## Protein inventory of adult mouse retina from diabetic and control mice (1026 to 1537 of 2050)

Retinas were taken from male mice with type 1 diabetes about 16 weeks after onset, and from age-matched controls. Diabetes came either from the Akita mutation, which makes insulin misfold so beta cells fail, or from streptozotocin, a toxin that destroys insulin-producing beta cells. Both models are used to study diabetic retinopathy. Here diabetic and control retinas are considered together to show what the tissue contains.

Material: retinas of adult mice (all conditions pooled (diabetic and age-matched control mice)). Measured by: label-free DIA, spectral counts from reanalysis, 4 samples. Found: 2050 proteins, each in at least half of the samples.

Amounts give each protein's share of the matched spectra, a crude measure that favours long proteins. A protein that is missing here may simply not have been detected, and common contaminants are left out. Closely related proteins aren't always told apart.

Acad9: 270 ppm; Eif3b: 270 ppm; Eps15l1: 270 ppm; Gnaq: 270 ppm; Acad8: 270 ppm; Bcap31: 270 ppm; Psmb4: 270 ppm; Cirbp: 270 ppm; Usp7: 270 ppm; Cbx1: 270 ppm; Ndufa2: 270 ppm; Ptges3: 270 ppm; Rpl31: 270 ppm; Rgs9bp: 270 ppm.
Cyrib: 270 ppm; Ndufs6: 260 ppm; Cotl1: 260 ppm; Ppm1b: 260 ppm; Gpm6a: 260 ppm; Atp6v1g1: 260 ppm; Wdr7: 260 ppm; Cend1: 260 ppm; Naxe: 260 ppm; Auh: 260 ppm; Thy1: 260 ppm; Asl: 260 ppm; Prmt1: 260 ppm; Sptb: 260 ppm.
Sncg: 260 ppm; Psmd11: 260 ppm; Lamc1: 260 ppm; Tagln2: 260 ppm; Uggt1: 260 ppm; Psmd13: 260 ppm; Acp1: 260 ppm; Sec23a: 260 ppm; Copb2: 260 ppm; Cfdp1: 260 ppm; Nampt: 260 ppm; Ephx2: 260 ppm; Trim2: 260 ppm; Eif3i: 260 ppm.
Mtch2: 260 ppm; Pdhx: 260 ppm; Kpna3: 260 ppm; Arf4: 260 ppm; Eif3c: 260 ppm; Fkbp8: 260 ppm; Syngr1: 260 ppm; Ttr: 260 ppm; Slc2a1: 260 ppm; Eif1: 260 ppm; Atp5mf: 260 ppm; Rps28: 260 ppm; Rpl34: 260 ppm; Hdac2: 260 ppm.
Tmed10: 260 ppm; Rala: 260 ppm; Tom1l2: 260 ppm; Sub1: 260 ppm; Rpl35a: 260 ppm; Lima1: 260 ppm; Pafah1b2: 260 ppm; Cplx4: 260 ppm; Ptpns1: 260 ppm; Sumo2: 260 ppm; Pfn2: 260 ppm; Psmb7: 260 ppm; Nmt1: 260 ppm; Efhd2: 260 ppm.
H2az1: 260 ppm; Rnps1: 260 ppm; Eif3e: 260 ppm; Eloc: 260 ppm; Septin2: 260 ppm; Hspb1: 260 ppm; Timm44: 260 ppm; Mgarp: 260 ppm; Prmt5: 260 ppm; Dynlrb1: 260 ppm; Rpl19: 260 ppm; Fkbp1a: 260 ppm; Mtch1: 260 ppm; Comtd1: 260 ppm.
Vsnl1: 260 ppm; Npl: 260 ppm; Ppm1h: 260 ppm; Rps21: 260 ppm; Aqp1: 260 ppm; Ckap5: 260 ppm; Wbp11: 260 ppm; Clic1: 260 ppm; Cops7a: 260 ppm; Hcn1: 260 ppm; Copb1: 260 ppm; Abcf1: 260 ppm; Rheb: 260 ppm; Snrpb: 260 ppm.
Ndufs8: 260 ppm; Aqp4: 260 ppm; Nedd4: 260 ppm; Glg1: 260 ppm; Ipo7: 260 ppm; Sgip1: 260 ppm; Pnp: 260 ppm; Kif5c: 260 ppm; Mef2d: 260 ppm; Gsta4: 250 ppm; Polr2a: 250 ppm; C3: 250 ppm; Nucks1: 250 ppm; Lsm2: 250 ppm.
Eif3l: 250 ppm; Msi2: 250 ppm; Slc38a3: 250 ppm; Nckap1: 250 ppm; Rps10: 250 ppm; Rgs6: 250 ppm; Rpl11: 250 ppm; Atp5mk: 250 ppm; Nap1l1: 250 ppm; Rab3c: 250 ppm; Psmb1: 250 ppm; Sh3bgrl: 250 ppm; Txn: 250 ppm; Aldh3a2: 250 ppm.
Eif4g2: 250 ppm; Tom1: 250 ppm; U2af1: 250 ppm; Prkar1a: 250 ppm; Cox6b1: 250 ppm; Txnrd1: 250 ppm; Eif4a2: 250 ppm; Arl6: 250 ppm; Capza1: 250 ppm; Ndufa12: 250 ppm; Uba3: 250 ppm; Ppp3ca: 230 ppm; Rpl27a: 230 ppm; Scgb1b20: 230 ppm.
Zc3h4: 230 ppm; Erp29: 230 ppm; Aldh4a1: 230 ppm; Nae1: 230 ppm; Cpsf6: 230 ppm; Cacna2d2: 230 ppm; Ociad1: 230 ppm; Atrx: 230 ppm; Casz1: 230 ppm; Ncbp1: 230 ppm; Ranbp1: 230 ppm; Cdc42: 230 ppm; Isoc2a: 230 ppm; Lypla2: 230 ppm.
Pclo: 230 ppm; Bbs1: 220 ppm; Apool: 220 ppm; Snrpf: 220 ppm; Niban1: 220 ppm; Rpl10a: 220 ppm; Rprd1b: 220 ppm; Snx12: 220 ppm; Cds1: 220 ppm; Dnaja1: 220 ppm; Hpcal1: 220 ppm; Syngr3: 220 ppm; Rpl22: 220 ppm; Stx12: 220 ppm.
Chchd6: 220 ppm; Inpp1: 220 ppm; Pde6c: 220 ppm; Nt5e: 220 ppm; Thyn1: 220 ppm; Itsn1: 220 ppm; Ap1m1: 220 ppm; Ehd3: 220 ppm; Septin4: 220 ppm; Tcerg1: 220 ppm; Rplp2: 220 ppm; Mpc2: 220 ppm; Apeh: 220 ppm; Ublcp1: 220 ppm.
Capn2: 220 ppm; Pde6g: 220 ppm; Rdx: 220 ppm; Ndufa7: 220 ppm; Tra2a: 220 ppm; Hnrnph2: 220 ppm; Slc2a3: 220 ppm; Dgke: 220 ppm; Actr10: 220 ppm; Snrpd3: 220 ppm; Rap1a: 220 ppm; Nxnl1: 220 ppm; Sri: 220 ppm; Apmap: 220 ppm.
Chchd2: 220 ppm; Rab35: 220 ppm; Rbp1: 220 ppm; Serpina1d: 220 ppm; Gyg1: 220 ppm; C1qbp: 220 ppm; Hmox2: 220 ppm; Dct: 220 ppm; Arl8a: 220 ppm; Cyfip2: 220 ppm; Fam162a: 220 ppm; Lbhd1: 220 ppm; Rbm25: 220 ppm; Psmd8: 220 ppm.
Xrn2: 220 ppm; Hadh: 220 ppm; Gad2: 220 ppm; Lsm6: 220 ppm; Camk2g: 220 ppm; Cdkn1b: 210 ppm; Ddx23: 210 ppm; Arpc2: 210 ppm; Nolc1: 210 ppm; Atp1b3: 210 ppm; Asph: 210 ppm; Cpt2: 210 ppm; Rpl36: 210 ppm; Bclaf1: 210 ppm.
Cdc42ep4: 210 ppm; Prrc2c: 210 ppm; Lonp1: 210 ppm; Psme1: 210 ppm; Mtarc2: 210 ppm; Cyb5b: 210 ppm; Rab5b: 210 ppm; Nrxn3: 210 ppm; Ssrp1: 210 ppm; Kyat1: 210 ppm; Rpl17: 210 ppm; RtcA: 210 ppm; Tra2b: 210 ppm; Dazap1: 210 ppm.
Gorasp2: 210 ppm; Dtd1: 210 ppm; Snx1: 210 ppm; Ca3: 210 ppm; Cald1: 210 ppm; Ranbp2: 210 ppm; Rab5a: 210 ppm; Mxra7: 210 ppm; Prpsap2: 210 ppm; Rpl23a: 210 ppm; Cd81: 210 ppm; Arl1: 210 ppm; Dynll2: 210 ppm; Ndufb11: 210 ppm.
Tppp: 210 ppm; Nudt3: 210 ppm; Mat2b: 210 ppm; Tsn: 210 ppm; Dhrs1: 210 ppm; Ank3: 210 ppm; Psmd7: 210 ppm; Add2: 180 ppm; Mup4: 180 ppm; Nutf2: 180 ppm; Pip4k2b: 180 ppm; Khdrbs3: 180 ppm; Gspt1: 180 ppm; Cyp2d22: 180 ppm.
Ndufb4: 180 ppm; Arfgap1: 180 ppm; Aip: 180 ppm; Sart1: 180 ppm; Pcmtd2: 180 ppm; Apoo: 180 ppm; Ndufa3: 180 ppm; Mcu: 180 ppm; Eif1a: 180 ppm; Kbtbd11: 180 ppm; Dnajc8: 180 ppm; Arr3: 180 ppm; Srprb: 180 ppm; Ndufb5: 180 ppm.
Slc4a7: 180 ppm; Srpk2: 180 ppm; Srrm1: 180 ppm; Gpd1l: 180 ppm; Vps26b: 180 ppm; Lgalsl: 180 ppm; Ndufa13: 180 ppm; Pgls: 180 ppm; Pcyox1: 180 ppm; Dnajb11: 180 ppm; Timm50: 180 ppm; Arpc5l: 180 ppm; Strap: 180 ppm; Slc7a5: 180 ppm.
Ndufs5: 180 ppm; Scgb2b7: 180 ppm; Impact: 180 ppm; Cars1: 180 ppm; Zranb2: 180 ppm; Osgep: 180 ppm; Hgs: 180 ppm; Aipl1: 180 ppm; Hpx: 180 ppm; Fip1l1: 180 ppm; Tnfaip3: 180 ppm; Rps26: 180 ppm; Slc6a9: 180 ppm; Scrn2: 180 ppm.
Srp54: 180 ppm; Fis1: 180 ppm; Pfdn2: 180 ppm; Ptges2: 170 ppm; Psmc4: 170 ppm; Csnk2b: 170 ppm; Bphl: 170 ppm; Decr1: 170 ppm; Prnp: 170 ppm; Erh: 170 ppm; Arl6ip5: 170 ppm; Sirt2: 170 ppm; Tmod2: 170 ppm; Pcnp: 170 ppm.
Sec24c: 170 ppm; Dync1li2: 170 ppm; Ube2i: 170 ppm; Tmx2: 170 ppm; Rpl36a: 170 ppm; Adrm1: 170 ppm; Rpl32: 170 ppm; Gstt1: 170 ppm; Mapre2: 170 ppm; Ndufb7: 170 ppm; Ssr1: 170 ppm; Prp4k: 170 ppm; Dctn4: 170 ppm; Arf5: 170 ppm.
Naxd: 170 ppm; Tor1aip1: 170 ppm; Ncam2: 170 ppm; Snrpe: 170 ppm; Gmfb: 170 ppm; Relch: 170 ppm; Tppp3: 170 ppm; Ppp2r2a: 170 ppm; Snu13: 170 ppm; Dlg1: 170 ppm; Prkcb: 170 ppm; Rida: 170 ppm; Cstb: 170 ppm; Rcc2: 170 ppm.
Sh3glb2: 170 ppm; Rps20: 170 ppm; Cyb5r1: 170 ppm; Diras2: 170 ppm; Nedd8: 170 ppm; Copg1: 170 ppm; Sh3bgrl3: 170 ppm; Skp1: 170 ppm; Rab6b: 170 ppm; Cox5b: 170 ppm; Ate1: 170 ppm; Tmem65: 170 ppm; Spcs2: 170 ppm; Pfkfb2: 170 ppm.
Dnajb6: 170 ppm; Pcp4l1: 170 ppm; Nefm: 170 ppm; Adnp: 170 ppm; Gad1: 170 ppm; Gpx1: 170 ppm; Nme2: 170 ppm; As3mt: 170 ppm; Terf2ip: 170 ppm; Rab1b: 170 ppm; Ube3a: 170 ppm; Mindy2: 170 ppm; Rab18: 170 ppm; Cnpy2: 170 ppm.
Creb1: 170 ppm; Septin3: 170 ppm; Scgb1b2: 170 ppm; Iars1: 170 ppm; Rbm22: 170 ppm; Clta: 170 ppm; Acyp2: 170 ppm; Sephs1: 170 ppm; Rpl29: 170 ppm; Emc8: 170 ppm; Clptm1: 170 ppm; Vapb: 170 ppm; Pabpn1: 170 ppm; Arvcf: 170 ppm.
Pmm2: 170 ppm; Pds5b: 170 ppm; Lsm8: 170 ppm; Crygb: 170 ppm; Rps27: 170 ppm; Sltm: 170 ppm; Csde1: 170 ppm; Ensa: 170 ppm; Pc: 170 ppm; Pmel: 170 ppm; Ctnnbl1: 170 ppm; Pgam5: 170 ppm; Eif4g3: 170 ppm; Gk: 170 ppm.
Ppp2r5d: 170 ppm; Septin9: 170 ppm; Cops6: 170 ppm; Hsdl1: 170 ppm; Hspg2: 170 ppm; Ncoa5: 170 ppm; Sorbs2: 170 ppm; Ctnna2: 170 ppm; Crip2: 170 ppm; Uqcr10: 170 ppm; Cst3: 170 ppm; Osbp: 170 ppm; Srsf6: 170 ppm; Ppm1g: 170 ppm.
Ptms: 170 ppm; Huwe1: 170 ppm; Appl1: 170 ppm; Nans: 170 ppm; Cabp4: 170 ppm; Plcb4: 170 ppm; Lrba: 170 ppm; Dnmt3a: 170 ppm; Atox1: 170 ppm; Csrp1: 170 ppm; Sap18: 170 ppm; Pip5k1c: 170 ppm; Tsr2: 170 ppm; Crabp1: 170 ppm.
Sec13: 170 ppm; Gar1: 170 ppm; Anp32b: 170 ppm; Gngt1: 170 ppm; Vbp1: 170 ppm; Ctbp1: 170 ppm; Atp5f1d: 170 ppm; Selenoh: 170 ppm; Ppil1: 170 ppm; Emc2: 170 ppm; Klc1: 170 ppm; Nr2e3: 170 ppm; Mpdu1: 170 ppm; Fen1: 170 ppm.
Pals2: 170 ppm; Rpl27: 170 ppm; Actr1b: 170 ppm; Smap: 170 ppm; Ghitm: 170 ppm; Iqgap2: 170 ppm; Gstm2: 170 ppm; Naga: 170 ppm; Mapre1: 140 ppm; Mars1: 140 ppm; Ubap2l: 140 ppm; Ampd2: 140 ppm; Clu: 140 ppm; Myg1: 140 ppm.
Fabp3: 140 ppm; Glrx3: 140 ppm; Prpf4: 140 ppm; Ctnnd1: 140 ppm; Stag2: 140 ppm; Ndufc2: 140 ppm; Rps17: 140 ppm; Mug1: 140 ppm; Ppp1cc: 140 ppm; Isoc1: 140 ppm; Pip4k2c: 140 ppm; Impg2: 140 ppm; Psmd6: 140 ppm; Tmed2: 140 ppm.
Cpne6: 140 ppm; Prkar2b: 130 ppm; Fam114a2: 130 ppm; Glyr1: 130 ppm; Slc25a25: 130 ppm; Ak3: 130 ppm; Pdlim5: 130 ppm; Lgals1: 130 ppm; Fbn1: 130 ppm; Scrn3: 130 ppm; Larp7: 130 ppm; Cenpv: 130 ppm; Gabra1: 130 ppm; Adprs: 130 ppm.
Mfn2: 130 ppm; Psmd9: 130 ppm; Rbmx: 130 ppm; Tcof1: 130 ppm; Pgm3: 130 ppm; Atp2b3: 130 ppm; Pqbp1: 130 ppm; Dcun1d1: 130 ppm; Mtcl3: 130 ppm; Snx2: 130 ppm; Atad3a: 130 ppm; Gart: 130 ppm; Cat: 130 ppm; Ahsg: 130 ppm.
Sord: 130 ppm; Tmx3: 130 ppm; Map2k2: 130 ppm; Ppp1cb: 130 ppm; Crk: 130 ppm; Rpa1: 130 ppm; Gpnmb: 130 ppm; Col2a1: 130 ppm.